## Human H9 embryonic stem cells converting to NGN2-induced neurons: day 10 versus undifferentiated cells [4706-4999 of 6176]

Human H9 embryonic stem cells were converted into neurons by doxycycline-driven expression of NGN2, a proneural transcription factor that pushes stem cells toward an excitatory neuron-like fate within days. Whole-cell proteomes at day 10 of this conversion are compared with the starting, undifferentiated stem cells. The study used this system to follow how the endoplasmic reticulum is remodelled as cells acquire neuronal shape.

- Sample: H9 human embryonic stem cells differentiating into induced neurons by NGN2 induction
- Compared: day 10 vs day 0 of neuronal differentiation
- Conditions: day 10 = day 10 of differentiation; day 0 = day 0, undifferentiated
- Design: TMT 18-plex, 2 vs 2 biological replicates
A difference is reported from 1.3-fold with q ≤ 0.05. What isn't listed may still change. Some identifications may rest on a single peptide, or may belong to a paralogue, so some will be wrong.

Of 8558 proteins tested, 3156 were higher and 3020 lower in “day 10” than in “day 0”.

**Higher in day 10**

| gene | protein id | protein | fold | consistent replicates |
| --- | --- | --- | --- | --- |
| TRIM13 | O60858 | E3 ubiquitin-protein ligase TRIM13 | 1.6-fold | 2/2 |
| ACTR3B | Q9P1U1 | Actin-related protein 3B | 1.6-fold | 2/2 |
| SEC22A | Q96IW7 | Vesicle-trafficking protein SEC22a | 1.6-fold | 2/2 |
| IQSEC2 | Q5JU85 | IQ motif and SEC7 domain-containing protein 2 | 1.6-fold | 2/2 |
| SEC23A | Q15436 | Protein transport protein Sec23A | 1.6-fold | 2/2 |
| FAM131B | Q86XD5 | Protein FAM131B | 1.6-fold | 2/2 |
| RELL1 | Q8IUW5 | RELT-like protein 1 | 1.6-fold | 2/2 |
| C3 | P01024 | Complement C3 | 1.6-fold | 2/2 |
| VPS37C | A5D8V6 | Vacuolar protein sorting-associated protein 37C | 1.6-fold | 2/2 |
| USP5 | P45974 | Ubiquitin carboxyl-terminal hydrolase 5 | 1.6-fold | 2/2 |
| TANC1 | Q9C0D5 | Protein TANC1 | 1.6-fold | 2/2 |
| PARVA | Q9NVD7 | Alpha-parvin | 1.6-fold | 2/2 |
| PTPN3 | P26045 | Tyrosine-protein phosphatase non-receptor type 3 | 1.6-fold | 2/2 |
| NTAQ1 | Q96HA8 | Protein N-terminal glutamine amidohydrolase | 1.6-fold | 2/2 |
| NUSAP1 | Q9BXS6 | Nucleolar and spindle-associated protein 1 | 1.6-fold | 2/2 |
| CLCN5 | P51795 | H(+)/Cl(-) exchange transporter 5 | 1.6-fold | 2/2 |
| TRAPPC6B | Q86SZ2 | Trafficking protein particle complex subunit 6B | 1.6-fold | 2/2 |
| COL6A1 | P12109 | Collagen alpha-1(VI) chain | 1.6-fold | 2/2 |
| ETFA | P13804 | Electron transfer flavoprotein subunit alpha, mitochondrial | 1.6-fold | 2/2 |
| LIN54 | Q6MZP7 | Protein lin-54 homolog | 1.6-fold | 2/2 |
| DIP2B | Q9P265 | Disco-interacting protein 2 homolog B | 1.6-fold | 2/2 |
| SUMF2 | Q8NBJ7 | Inactive C-alpha-formylglycine-generating enzyme 2 | 1.6-fold | 2/2 |
| CFAP20 | Q9Y6A4 | Cilia- and flagella-associated protein 20 | 1.6-fold | 2/2 |
| NSFL1C | Q9UNZ2 | NSFL1 cofactor p47 | 1.6-fold | 2/2 |
| GLT8D1 | Q68CQ7 | Glycosyltransferase 8 domain-containing protein 1 | 1.6-fold | 2/2 |
| CALU | O43852 | Calumenin | 1.6-fold | 2/2 |
| ENO2 | P09104 | Gamma-enolase | 1.6-fold | 2/2 |
| AP1S1 | P61966 | AP-1 complex subunit sigma-1A | 1.6-fold | 2/2 |
| BIN1 | O00499 | Myc box-dependent-interacting protein 1 | 1.6-fold | 2/2 |
| CLSTN3 | Q9BQT9 | Calsyntenin-3 | 1.6-fold | 2/2 |
| DEPDC5 | O75140 | GATOR1 complex protein DEPDC5 | 1.6-fold | 2/2 |
| IDH3B | O43837 | Isocitrate dehydrogenase [NAD] subunit beta, mitochondrial | 1.6-fold | 2/2 |
| HSD17B10 | Q99714 | 3-hydroxyacyl-CoA dehydrogenase type-2 | 1.6-fold | 2/2 |
| ARFGEF2 | Q9Y6D5 | Brefeldin A-inhibited guanine nucleotide-exchange protein 2 | 1.6-fold | 2/2 |
| ATP11B | Q9Y2G3 | Phospholipid-transporting ATPase IF | 1.6-fold | 2/2 |
| FOXK2 | Q01167 | Forkhead box protein K2 | 1.6-fold | 2/2 |
| HERC3 | Q15034 | Probable E3 ubiquitin-protein ligase HERC3 | 1.6-fold | 2/2 |
| MMAA | Q8IVH4 | Methylmalonic aciduria type A protein, mitochondrial | 1.6-fold | 2/2 |
| FHOD3 | Q2V2M9 | FH1/FH2 domain-containing protein 3 | 1.6-fold | 2/2 |
| FUT4 | P22083 | Alpha-(1,3)-fucosyltransferase 4 | 1.6-fold | 2/2 |
| GK | P32189 | Glycerol kinase | 1.6-fold | 2/2 |
| TVP23C | Q96ET8 | Golgi apparatus membrane protein TVP23 homolog C | 1.6-fold | 2/2 |
| ZBED6 | P86452 | Zinc finger BED domain-containing protein 6 | 1.6-fold | 2/2 |
| GSTT2 | P0CG29 | Glutathione S-transferase theta-2 | 1.6-fold | 2/2 |
| NDUFAF3 | Q9BU61 | NADH dehydrogenase [ubiquinone] 1 alpha subcomplex assembly factor 3 | 1.6-fold | 2/2 |
| JAK2 | O60674 | Tyrosine-protein kinase JAK2 | 1.6-fold | 2/2 |
| RBCK1 | Q9BYM8 | RanBP-type and C3HC4-type zinc finger-containing protein 1 | 1.6-fold | 2/2 |
| PEBP1 | P30086 | Phosphatidylethanolamine-binding protein 1 | 1.6-fold | 2/2 |
| ERFE | Q4G0M1 | Erythroferrone | 1.6-fold | 2/2 |
| PNPLA4 | P41247 | Patatin-like phospholipase domain-containing protein 4 | 1.6-fold | 2/2 |
| FTO | Q9C0B1 | Alpha-ketoglutarate-dependent dioxygenase FTO | 1.6-fold | 2/2 |
| NRM | Q8IXM6 | Nurim | 1.6-fold | 2/2 |
| VEZT | Q9HBM0 | Vezatin | 1.6-fold | 2/2 |
| PLXNB2 | O15031 | Plexin-B2 | 1.6-fold | 2/2 |
| NDUFA4 | O00483 | Cytochrome c oxidase subunit NDUFA4 | 1.6-fold | 2/2 |
| CS | O75390 | Citrate synthase, mitochondrial | 1.6-fold | 2/2 |
| YKT6 | O15498 | Synaptobrevin homolog YKT6 | 1.6-fold | 2/2 |
| PPOX | P50336 | Protoporphyrinogen oxidase | 1.6-fold | 2/2 |
| RADIL | Q96JH8 | Ras-associating and dilute domain-containing protein | 1.6-fold | 2/2 |
| ARHGAP44 | Q17R89 | Rho GTPase-activating protein 44 | 1.6-fold | 2/2 |
| ORMDL2 | Q53FV1 | ORM1-like protein 2 | 1.6-fold | 2/2 |
| TMEM94 | Q12767 | Transmembrane protein 94 | 1.6-fold | 2/2 |
| WDR81 | Q562E7 | WD repeat-containing protein 81 | 1.6-fold | 2/2 |
| MEX3C | Q5U5Q3 | RNA-binding E3 ubiquitin-protein ligase MEX3C | 1.6-fold | 2/2 |
| TBPL1 | P62380 | TATA box-binding protein-like 1 | 1.6-fold | 2/2 |
| IMMT | Q16891 | MICOS complex subunit MIC60 | 1.6-fold | 2/2 |
| TAMM41 | Q96BW9 | Phosphatidate cytidylyltransferase, mitochondrial | 1.6-fold | 2/2 |
| NUAK1 | O60285 | NUAK family SNF1-like kinase 1 | 1.6-fold | 2/2 |
| ACAT1 | P24752 | Acetyl-CoA acetyltransferase, mitochondrial | 1.6-fold | 2/2 |
| EIF4A2 | Q14240 | Eukaryotic initiation factor 4A-II | 1.6-fold | 2/2 |
| FLOT1 | O75955 | Flotillin-1 | 1.6-fold | 2/2 |
| NPRL2 | Q8WTW4 | GATOR1 complex protein NPRL2 | 1.6-fold | 2/2 |
| ERLIN2 | O94905 | Erlin-2 | 1.6-fold | 2/2 |
| NES | P48681 | Nestin | 1.6-fold | 2/2 |
| TFDP2 | Q14188 | Transcription factor Dp-2 | 1.6-fold | 2/2 |
| FAF2 | Q96CS3 | FAS-associated factor 2 | 1.6-fold | 2/2 |
| RNF113A | O15541 | E3 ubiquitin-protein ligase RNF113A | 1.6-fold | 2/2 |
| NCOA2 | Q15596 | Nuclear receptor coactivator 2 | 1.6-fold | 2/2 |
| CRK | P46108 | Adapter molecule crk | 1.6-fold | 2/2 |
| SGTA | O43765 | Small glutamine-rich tetratricopeptide repeat-containing protein alpha | 1.6-fold | 2/2 |
| ABL2 | P42684 | Tyrosine-protein kinase ABL2 | 1.6-fold | 2/2 |
| ATE1 | O95260 | Arginyl-tRNA--protein transferase 1 | 1.6-fold | 2/2 |
| XPNPEP1 | Q9NQW7 | Xaa-Pro aminopeptidase 1 | 1.6-fold | 2/2 |
| RAB40C | Q96S21 | Ras-related protein Rab-40C | 1.6-fold | 2/2 |
| SMURF2 | Q9HAU4 | E3 ubiquitin-protein ligase SMURF2 | 1.6-fold | 2/2 |
| ALDH7A1 | P49419 | Alpha-aminoadipic semialdehyde dehydrogenase | 1.6-fold | 2/2 |
| TMEM179 | Q6ZVK1 | Transmembrane protein 179 | 1.6-fold | 2/2 |
| DRAM2 | Q6UX65 | DNA damage-regulated autophagy modulator protein 2 | 1.6-fold | 2/2 |
| TNPO2 | O14787 | Transportin-2 | 1.6-fold | 2/2 |
| GDE1 | Q9NZC3 | Glycerophosphodiester phosphodiesterase 1 | 1.6-fold | 2/2 |
| B3GALT6 | Q96L58 | Beta-1,3-galactosyltransferase 6 | 1.6-fold | 2/2 |
| TSEN15 | Q8WW01 | tRNA-splicing endonuclease subunit Sen15 | 1.6-fold | 2/2 |
| VDAC2 | P45880 | Non-selective voltage-gated ion channel VDAC2 | 1.6-fold | 2/2 |
| ERI3 | O43414 | ERI1 exoribonuclease 3 | 1.6-fold | 2/2 |
| KIAA1671 | Q9BY89 | Uncharacterized protein KIAA1671 | 1.6-fold | 2/2 |
| ZSWIM8 | A7E2V4 | Zinc finger SWIM domain-containing protein 8 | 1.6-fold | 2/2 |
| SIRPA | P78324 | Tyrosine-protein phosphatase non-receptor type substrate 1 | 1.6-fold | 2/2 |
| VDAC3 | Q9Y277 | Non-selective voltage-gated ion channel VDAC3 | 1.6-fold | 2/2 |
| ATP5F1D | P30049 | ATP synthase F(1) complex subunit delta, mitochondrial | 1.6-fold | 2/2 |
| PLA2G15 | Q8NCC3 | Lysosomal phospholipase A and acyltransferase | 1.6-fold | 2/2 |
| HELQ | Q8TDG4 | Helicase POLQ-like | 1.6-fold | 2/2 |
| RHOB | P62745 | Rho-related GTP-binding protein RhoB | 1.6-fold | 2/2 |
| UBXN1 | Q04323 | UBX domain-containing protein 1 | 1.6-fold | 2/2 |
| LDAF1 | Q96B96 | Lipid droplet assembly factor 1 | 1.6-fold | 2/2 |
| FBH1 | Q8NFZ0 | F-box DNA helicase 1 | 1.6-fold | 2/2 |
| TXNDC11 | Q6PKC3 | Thioredoxin domain-containing protein 11 | 1.6-fold | 2/2 |
| GNA13 | Q14344 | Guanine nucleotide-binding protein subunit alpha-13 | 1.6-fold | 2/2 |
| INSM1 | Q01101 | Insulinoma-associated protein 1 | 1.6-fold | 2/2 |
| OSTC | Q9NRP0 | Oligosaccharyltransferase complex subunit OSTC | 1.6-fold | 2/2 |
| RIMOC1 | A6NDU8 | RAB7A-interacting MON1-CCZ1 complex subunit 1 | 1.6-fold | 2/2 |
| UQCRC2 | P22695 | Cytochrome b-c1 complex subunit 2, mitochondrial | 1.6-fold | 2/2 |
| NFKBIL1 | Q9UBC1 | NF-kappa-B inhibitor-like protein 1 | 1.6-fold | 2/2 |
| GAS6 | Q14393 | Growth arrest-specific protein 6 | 1.6-fold | 2/2 |
| CACNA2D2 | Q9NY47 | Voltage-dependent calcium channel subunit alpha-2/delta-2 | 1.6-fold | 2/2 |
| AGAP1 | Q9UPQ3 | Arf-GAP with GTPase, ANK repeat and PH domain-containing protein 1 | 1.6-fold | 2/2 |
| HNRNPUL1 | Q9BUJ2 | Heterogeneous nuclear ribonucleoprotein U-like protein 1 | 1.6-fold | 2/2 |
| PLCD3 | Q8N3E9 | 1-phosphatidylinositol 4,5-bisphosphate phosphodiesterase delta-3 | 1.6-fold | 2/2 |
| GLB1 | P16278 | Beta-galactosidase | 1.6-fold | 2/2 |
| RBFOX2 | O43251 | RNA binding protein fox-1 homolog 2 | 1.6-fold | 2/2 |
| DHRS1 | Q96LJ7 | Dehydrogenase/reductase SDR family member 1 | 1.6-fold | 2/2 |
| RAB5C | P51148 | Ras-related protein Rab-5C | 1.6-fold | 2/2 |
| MT-CYB | P00156 | Cytochrome b | 1.6-fold | 2/2 |
| PPP1CA | P62136 | Serine/threonine-protein phosphatase PP1-alpha catalytic subunit | 1.6-fold | 2/2 |
| ATP6V1F | Q16864 | V-type proton ATPase subunit F | 1.6-fold | 2/2 |
| BLOC1S2 | Q6QNY1 | Biogenesis of lysosome-related organelles complex 1 subunit 2 | 1.6-fold | 2/2 |
| ADPRS | Q9NX46 | ADP-ribosylhydrolase ARH3 | 1.6-fold | 2/2 |
| NDUFB5 | O43674 | NADH dehydrogenase [ubiquinone] 1 beta subcomplex subunit 5, mitochondrial | 1.6-fold | 2/2 |
| TBC1D2 | Q9BYX2 | TBC1 domain family member 2A | 1.6-fold | 2/2 |
| WDR19 | Q8NEZ3 | WD repeat-containing protein 19 | 1.6-fold | 2/2 |
| GNB5 | O14775 | Guanine nucleotide-binding protein subunit beta-5 | 1.6-fold | 2/2 |
| MVK | Q03426 | Mevalonate kinase | 1.6-fold | 2/2 |
| MYOF | Q9NZM1 | Myoferlin | 1.5-fold | 2/2 |
| NFKBIA | P25963 | NF-kappa-B inhibitor alpha | 1.5-fold | 2/2 |
| C6orf89 | Q6UWU4 | Bombesin receptor-activated protein C6orf89 | 1.5-fold | 2/2 |
| SERPINB1 | P30740 | Leukocyte elastase inhibitor | 1.5-fold | 2/2 |
| TMEM205 | Q6UW68 | Transmembrane protein 205 | 1.5-fold | 2/2 |
| ZNF574 | Q6ZN55 | Zinc finger protein 574 | 1.5-fold | 2/2 |
| COLEC12 | Q5KU26 | Collectin-12 | 1.5-fold | 2/2 |
| CPT2 | P23786 | Carnitine O-palmitoyltransferase 2, mitochondrial | 1.5-fold | 2/2 |
| SGTB | Q96EQ0 | Small glutamine-rich tetratricopeptide repeat-containing protein beta | 1.5-fold | 2/2 |
| ERLEC1 | Q96DZ1 | Endoplasmic reticulum lectin 1 | 1.5-fold | 2/2 |
| RSBN1 | Q5VWQ0 | Lysine-specific demethylase 9 | 1.5-fold | 2/2 |
| WFS1 | O76024 | Wolframin | 1.5-fold | 2/2 |
| PTPRS | Q13332 | Receptor-type tyrosine-protein phosphatase S | 1.5-fold | 2/2 |
| UNK | Q9C0B0 | RING finger protein unkempt homolog | 1.5-fold | 2/2 |
| TPT1 | P13693 | Translationally-controlled tumor protein | 1.5-fold | 2/2 |
| PRPF39 | Q86UA1 | Pre-mRNA-processing factor 39 | 1.5-fold | 2/2 |

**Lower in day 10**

| gene name | accession | protein | fold | consistent replicates |
| --- | --- | --- | --- | --- |
| TGFBR3 | Q03167 | Transforming growth factor beta receptor type 3 | 1.5-fold | 2/2 |
| TRMT6 | Q9UJA5 | tRNA (adenine(58)-N(1))-methyltransferase non-catalytic subunit TRM6 | 1.5-fold | 2/2 |
| CCDC47 | Q96A33 | PAT complex subunit CCDC47 | 1.5-fold | 2/2 |
| RBM7 | Q9Y580 | RNA-binding protein 7 | 1.5-fold | 2/2 |
| COA7 | Q96BR5 | Cytochrome c oxidase assembly factor 7 | 1.5-fold | 2/2 |
| SELENOS | Q9BQE4 | Selenoprotein S | 1.5-fold | 2/2 |
| SEH1L | Q96EE3 | Nucleoporin SEH1 | 1.5-fold | 2/2 |
| MRFAP1 | Q9Y605 | MORF4 family-associated protein 1 | 1.5-fold | 2/2 |
| ACVR2B | Q13705 | Activin receptor type-2B | 1.5-fold | 2/2 |
| RELB | Q01201 | Transcription factor RelB | 1.5-fold | 2/2 |
| HAUS8 | Q9BT25 | HAUS augmin-like complex subunit 8 | 1.5-fold | 2/2 |
| DPH1 | Q9BZG8 | 2-(3-amino-3-carboxypropyl)histidine synthase subunit 1 | 1.5-fold | 2/2 |
| GNL1 | P36915 | Guanine nucleotide-binding protein-like 1 | 1.5-fold | 2/2 |
| ZDHHC22 | Q8N966 | Palmitoyltransferase ZDHHC22 | 1.5-fold | 2/2 |
| STX4 | Q12846 | Syntaxin-4 | 1.5-fold | 2/2 |
| CEP85 | Q6P2H3 | Centrosomal protein of 85 kDa | 1.5-fold | 2/2 |
| NSMAF | Q92636 | Protein FAN | 1.5-fold | 2/2 |
| WDR55 | Q9H6Y2 | WD repeat-containing protein 55 | 1.5-fold | 2/2 |
| EPRS1 | P07814 | Bifunctional glutamate/proline--tRNA ligase | 1.5-fold | 2/2 |
| ZC3H4 | Q9UPT8 | Zinc finger CCCH domain-containing protein 4 | 1.5-fold | 2/2 |
| DHX36 | Q9H2U1 | ATP-dependent DNA/RNA helicase DHX36 | 1.5-fold | 2/2 |
| TOP1 | P11387 | DNA topoisomerase 1 | 1.5-fold | 2/2 |
| LRIG2 | O94898 | Leucine-rich repeats and immunoglobulin-like domains protein 2 | 1.5-fold | 2/2 |
| DNAJA2 | O60884 | DnaJ homolog subfamily A member 2 | 1.5-fold | 2/2 |
| TMEM223 | A0PJW6 | Transmembrane protein 223 | 1.5-fold | 2/2 |
| OBSL1 | O75147 | Obscurin-like protein 1 | 1.5-fold | 2/2 |
| SCUBE2 | Q9NQ36 | Signal peptide, CUB and EGF-like domain-containing protein 2 | 1.5-fold | 2/2 |
| ERP29 | P30040 | Endoplasmic reticulum resident protein 29 | 1.5-fold | 2/2 |
| COL1A2 | P08123 | Collagen alpha-2(I) chain | 1.5-fold | 2/2 |
| HPCAL4 | Q9UM19 | Hippocalcin-like protein 4 | 1.5-fold | 2/2 |
| GAPDH | P04406 | Glyceraldehyde-3-phosphate dehydrogenase | 1.5-fold | 2/2 |
| AXIN1 | O15169 | Axin-1 | 1.5-fold | 2/2 |
| SMG5 | Q9UPR3 | Nonsense-mediated mRNA decay factor SMG5 | 1.5-fold | 2/2 |
| KANSL1 | Q7Z3B3 | KAT8 regulatory NSL complex subunit 1 | 1.5-fold | 2/2 |
| CPSF1 | Q10570 | Cleavage and polyadenylation specificity factor subunit 1 | 1.5-fold | 2/2 |
| UMPS | P11172 | Uridine 5'-monophosphate synthase | 1.5-fold | 2/2 |
| DNAJC4 | Q9NNZ3 | DnaJ homolog subfamily C member 4 | 1.5-fold | 2/2 |
| EMC9 | Q9Y3B6 | ER membrane protein complex subunit 9 | 1.5-fold | 2/2 |
| NAA40 | Q86UY6 | N-alpha-acetyltransferase 40 | 1.5-fold | 2/2 |
| DHX15 | O43143 | ATP-dependent RNA helicase DHX15 | 1.5-fold | 2/2 |
| NFRKB | Q6P4R8 | Nuclear factor related to kappa-B-binding protein | 1.5-fold | 2/2 |
| ZNF512B | Q96KM6 | Zinc finger protein 512B | 1.5-fold | 2/2 |
| IK | Q13123 | Protein Red | 1.5-fold | 2/2 |
| EML3 | Q32P44 | Echinoderm microtubule-associated protein-like 3 | 1.5-fold | 2/2 |
| MAD2L2 | Q9UI95 | Mitotic spindle assembly checkpoint protein MAD2B | 1.5-fold | 2/2 |
| LIG3 | P49916 | DNA ligase 3 | 1.5-fold | 2/2 |
| GRPEL1 | Q9HAV7 | GrpE protein homolog 1, mitochondrial | 1.5-fold | 2/2 |
| STAU1 | O95793 | Double-stranded RNA-binding protein Staufen homolog 1 | 1.5-fold | 2/2 |
| PTGES3 | Q15185 | Prostaglandin E synthase 3 | 1.5-fold | 2/2 |
| AMT | P48728 | Aminomethyltransferase, mitochondrial | 1.5-fold | 2/2 |
| GGCX | P38435 | Vitamin K-dependent gamma-carboxylase | 1.5-fold | 2/2 |
| CPSF3 | Q9UKF6 | Cleavage and polyadenylation specificity factor subunit 3 | 1.5-fold | 2/2 |
| IRF2 | P14316 | Interferon regulatory factor 2 | 1.5-fold | 2/2 |
| ELOVL6 | Q9H5J4 | Very long chain fatty acid elongase 6 | 1.5-fold | 2/2 |
| ANKRD40 | Q6AI12 | Ankyrin repeat domain-containing protein 40 | 1.5-fold | 2/2 |
| EPHX1 | P07099 | Epoxide hydrolase 1 | 1.5-fold | 2/2 |
| SECISBP2 | Q96T21 | Selenocysteine insertion sequence-binding protein 2 | 1.5-fold | 2/2 |
| NADK | O95544 | NAD kinase | 1.5-fold | 2/2 |
| ELP2 | Q6IA86 | Elongator complex protein 2 | 1.5-fold | 2/2 |
| MRPS18B | Q9Y676 | Small ribosomal subunit protein mS40 | 1.5-fold | 2/2 |
| HELB | Q8NG08 | DNA helicase B | 1.5-fold | 2/2 |
| CCNK | O75909 | Cyclin-K | 1.5-fold | 2/2 |
| GALNT10 | Q86SR1 | Polypeptide N-acetylgalactosaminyltransferase 10 | 1.5-fold | 2/2 |
| MAGED4 | Q96JG8 | Melanoma-associated antigen D4 | 1.5-fold | 2/2 |
| SNAP47 | Q5SQN1 | Synaptosomal-associated protein 47 | 1.5-fold | 2/2 |
| TFAM | Q00059 | Transcription factor A, mitochondrial | 1.5-fold | 2/2 |
| MTM1 | Q13496 | Myotubularin | 1.5-fold | 2/2 |
| DACT1 | Q9NYF0 | Dapper homolog 1 | 1.5-fold | 2/2 |
| CABIN1 | Q9Y6J0 | Calcineurin-binding protein cabin-1 | 1.5-fold | 2/2 |
| PHIP | Q8WWQ0 | PH-interacting protein | 1.5-fold | 2/2 |
| DPAGT1 | Q9H3H5 | UDP-N-acetylglucosamine--dolichyl-phosphate N-acetylglucosaminephosphotransferase | 1.5-fold | 2/2 |
| EXOSC2 | Q13868 | Exosome complex component RRP4 | 1.5-fold | 2/2 |
| ZNF8 | P17098 | Zinc finger protein 8 | 1.5-fold | 2/2 |
| HMCES | Q96FZ2 | Abasic site processing protein HMCES | 1.5-fold | 2/2 |
| SOX12 | O15370 | Transcription factor SOX-12 | 1.5-fold | 2/2 |
| FPGS | Q05932 | Folylpolyglutamate synthase, mitochondrial | 1.5-fold | 2/2 |
| RACK1 | P63244 | Small ribosomal subunit protein RACK1 | 1.5-fold | 2/2 |
| RAD1 | O60671 | Cell cycle checkpoint protein RAD1 | 1.5-fold | 2/2 |
| WDFY2 | Q96P53 | WD repeat and FYVE domain-containing protein 2 | 1.5-fold | 2/2 |
| NUP54 | Q7Z3B4 | Nucleoporin p54 | 1.5-fold | 2/2 |
| RPSA | P08865 | Small ribosomal subunit protein uS2 | 1.5-fold | 2/2 |
| NXF1 | Q9UBU9 | Nuclear RNA export factor 1 | 1.5-fold | 2/2 |
| PIK3AP1 | Q6ZUJ8 | Phosphoinositide 3-kinase adapter protein 1 | 1.5-fold | 2/2 |
| SNCB | Q16143 | Beta-synuclein | 1.5-fold | 2/2 |
| NIPBL | Q6KC79 | Nipped-B-like protein | 1.5-fold | 2/2 |
| ZDHHC13 | Q8IUH4 | Palmitoyltransferase ZDHHC13 | 1.5-fold | 2/2 |
| TRMT44 | Q8IYL2 | Probable tRNA (uracil-O(2)-)-methyltransferase | 1.5-fold | 2/2 |
| PEX3 | P56589 | Peroxisomal biogenesis factor 3 | 1.5-fold | 2/2 |
| USO1 | O60763 | General vesicular transport factor p115 | 1.5-fold | 2/2 |
| ZMYM4 | Q5VZL5 | Zinc finger MYM-type protein 4 | 1.5-fold | 2/2 |
| TOE1 | Q96GM8 | Target of EGR1 protein 1 | 1.5-fold | 2/2 |
| NECTIN2 | Q92692 | Nectin-2 | 1.5-fold | 2/2 |
| TCEA1 | P23193 | Transcription elongation factor A protein 1 | 1.5-fold | 2/2 |
| TOR3A | Q9H497 | Torsin-3A | 1.5-fold | 2/2 |
| DCTPP1 | Q9H773 | dCTP pyrophosphatase 1 | 1.5-fold | 2/2 |
| PHLDB2 | Q86SQ0 | Pleckstrin homology-like domain family B member 2 | 1.5-fold | 2/2 |
| RPP38 | P78345 | Ribonuclease P protein subunit p38 | 1.5-fold | 2/2 |
| MTCL1 | Q9Y4B5 | Microtubule cross-linking factor 1 | 1.5-fold | 2/2 |
| STK11 | Q15831 | Serine/threonine-protein kinase STK11 | 1.5-fold | 2/2 |
| GPATCH2 | Q9NW75 | G patch domain-containing protein 2 | 1.5-fold | 2/2 |
| IARS1 | P41252 | Isoleucine--tRNA ligase, cytoplasmic | 1.5-fold | 2/2 |
| C2CD3 | Q4AC94 | C2 domain-containing protein 3 | 1.5-fold | 2/2 |
| TAF4 | O00268 | Transcription initiation factor TFIID subunit 4 | 1.5-fold | 2/2 |
| IL17RA | Q96F46 | Interleukin-17 receptor A | 1.5-fold | 2/2 |
| WRAP53 | Q9BUR4 | Telomerase Cajal body protein 1 | 1.5-fold | 2/2 |
| TCF20 | Q9UGU0 | Transcription factor 20 | 1.5-fold | 2/2 |
| SASS6 | Q6UVJ0 | Spindle assembly abnormal protein 6 homolog | 1.5-fold | 2/2 |
| NUDT9 | Q9BW91 | ADP-ribose pyrophosphatase, mitochondrial | 1.5-fold | 2/2 |
| HEATR5A | Q86XA9 | HEAT repeat-containing protein 5A | 1.5-fold | 2/2 |
| TASOR | Q9UK61 | Protein TASOR | 1.5-fold | 2/2 |
| CTH | P32929 | Cystathionine gamma-lyase | 1.5-fold | 2/2 |
| TTC14 | Q96N46 | Tetratricopeptide repeat protein 14 | 1.5-fold | 2/2 |
| ANAPC7 | Q9UJX3 | Anaphase-promoting complex subunit 7 | 1.5-fold | 2/2 |
| IPO11 | Q9UI26 | Importin-11 | 1.5-fold | 2/2 |
| FBXO28 | Q9NVF7 | F-box only protein 28 | 1.5-fold | 2/2 |
| PUS3 | Q9BZE2 | tRNA pseudouridine(38/39) synthase | 1.5-fold | 2/2 |
| TMEM177 | Q53S58 | Transmembrane protein 177 | 1.5-fold | 2/2 |
| POLE3 | Q9NRF9 | DNA polymerase epsilon subunit 3 | 1.5-fold | 2/2 |
| FNBP1L | Q5T0N5 | Formin-binding protein 1-like | 1.5-fold | 2/2 |
| FLVCR1 | Q9Y5Y0 | Choline/ethanolamine transporter FLVCR1 | 1.5-fold | 2/2 |
| MAU2 | Q9Y6X3 | MAU2 chromatid cohesion factor homolog | 1.5-fold | 2/2 |
| OXNAD1 | Q96HP4 | Oxidoreductase NAD-binding domain-containing protein 1 | 1.5-fold | 2/2 |
| EIF3D | O15371 | Eukaryotic translation initiation factor 3 subunit D | 1.5-fold | 2/2 |
| REEP5 | Q00765 | Receptor expression-enhancing protein 5 | 1.5-fold | 2/2 |
| MUS81 | Q96NY9 | Structure-specific endonuclease subunit MUS81 | 1.5-fold | 2/2 |
| FARS2 | O95363 | Phenylalanine--tRNA ligase, mitochondrial | 1.5-fold | 2/2 |
| PACSIN2 | Q9UNF0 | Protein kinase C and casein kinase substrate in neurons protein 2 | 1.5-fold | 2/2 |
| E2F6 | O75461 | Transcription factor E2F6 | 1.5-fold | 2/2 |
| CKMT1A | P12532 | Creatine kinase U-type, mitochondrial | 1.5-fold | 2/2 |
| CHST11 | Q9NPF2 | Carbohydrate sulfotransferase 11 | 1.5-fold | 2/2 |
| PRP4K | Q13523 | Serine/threonine-protein kinase PRP4 homolog | 1.5-fold | 2/2 |
| NCOR2 | Q9Y618 | Nuclear receptor corepressor 2 | 1.5-fold | 2/2 |
| ZNF397 | Q8NF99 | Zinc finger protein 397 | 1.5-fold | 2/2 |
| ANTKMT | Q9BQD7 | Adenine nucleotide translocase lysine N-methyltransferase | 1.5-fold | 2/2 |
| MRPL14 | Q6P1L8 | Large ribosomal subunit protein uL14m | 1.5-fold | 2/2 |
| WIZ | O95785 | Protein Wiz | 1.5-fold | 2/2 |
| RPP30 | P78346 | Ribonuclease P protein subunit p30 | 1.5-fold | 2/2 |
| HMGN3 | Q15651 | High mobility group nucleosome-binding domain-containing protein 3 | 1.5-fold | 2/2 |
| CCDC43 | Q96MW1 | Coiled-coil domain-containing protein 43 | 1.5-fold | 2/2 |
| SLU7 | O95391 | Pre-mRNA-splicing factor SLU7 | 1.5-fold | 2/2 |
| MRPL17 | Q9NRX2 | Large ribosomal subunit protein bL17m | 1.5-fold | 2/2 |
| SGCE | O43556 | Epsilon-sarcoglycan | 1.5-fold | 2/2 |
| ZC3H7B | Q9UGR2 | Zinc finger CCCH domain-containing protein 7B | 1.5-fold | 2/2 |
| GADD45GIP1 | Q8TAE8 | Large ribosomal subunit protein mL64 | 1.5-fold | 2/2 |
| MRPL42 | Q9Y6G3 | Large ribosomal subunit protein mL42 | 1.5-fold | 2/2 |
| GPX7 | Q96SL4 | Glutathione peroxidase 7 | 1.5-fold | 2/2 |
| KLHDC2 | Q9Y2U9 | Kelch domain-containing protein 2 | 1.5-fold | 2/2 |